CAPZA2 – F-actin-capping protein subunit alpha-2, Canis lupus

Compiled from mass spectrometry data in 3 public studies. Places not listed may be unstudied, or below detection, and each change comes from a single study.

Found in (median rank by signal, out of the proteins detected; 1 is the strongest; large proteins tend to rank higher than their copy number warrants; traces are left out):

- endothelial colony-forming cells | rank 280 of 7200 (1 study)

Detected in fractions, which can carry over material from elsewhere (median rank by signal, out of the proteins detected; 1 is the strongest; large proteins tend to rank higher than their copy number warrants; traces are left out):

- distal colon, mucus | rank 360 of 3600 (1 study)
- cecum, mucus | rank 360 of 2700 (1 study)
- proximal colon, mucus | rank 400 of 3200 (1 study)
- jejunum, mucus | rank 430 of 3500 (1 study)
- duodenum, mucus | rank 470 of 3300 (1 study)
- ileum, mucus | rank 500 of 3100 (1 study)

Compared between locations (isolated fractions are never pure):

- pooled cerebrospinal fluid from dogs | SEC fraction 3 vs SEC fraction 5 | 94-fold higher (n=3)